Cryga – Gamma-crystallin A in Mus musculus [P04345]

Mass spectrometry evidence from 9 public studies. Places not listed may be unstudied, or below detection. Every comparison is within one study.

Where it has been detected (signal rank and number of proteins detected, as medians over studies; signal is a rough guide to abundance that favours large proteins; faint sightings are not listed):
lens — #4 of 3100 (2 studies, 4 to 5)
lens fiber cells — #9 of 2300 (1 study)
retina — #2200 of 6100 (5 studies, 750 to 4300)

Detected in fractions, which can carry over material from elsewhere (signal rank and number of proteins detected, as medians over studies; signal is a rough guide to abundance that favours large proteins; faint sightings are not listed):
lens, cytoskeleton — #11 of 200 (1 study)
lens, membranes — #17 of 330 (1 study)

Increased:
postnatal day 1 vs embryonic day 15.5, wild type [whole lenses of postnatal day 1 C57BL/6J mice vs whole lenses of embryonic day 15.5 C57BL/6J mice]: 2.9x (n=3)

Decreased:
K6W-Ub transgenic vs wild type, at postnatal day 1 [whole lenses of postnatal day 1 C57BL/6J mice]: 3.2x (n=3)
rd10 retinal degeneration vs wild type [retinas of young adult C57BL/6J mice raised in the dark until P28 then in cyclic light]: 2.3x (n=6)